**rnj, ribonuclease J, Haloferax volcanii [HVO_2724]**

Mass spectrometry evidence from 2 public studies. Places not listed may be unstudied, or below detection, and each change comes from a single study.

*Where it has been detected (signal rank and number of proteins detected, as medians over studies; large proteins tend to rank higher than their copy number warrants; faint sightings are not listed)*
cultured cells: rank 17 of 2200 (1 study)

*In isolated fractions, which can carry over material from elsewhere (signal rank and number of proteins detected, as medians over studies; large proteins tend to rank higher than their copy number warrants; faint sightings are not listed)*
cultured cells, membranes: rank 7 of 2200 (1 study)
cultured cells, soluble fraction: rank 190 of 2200 (1 study)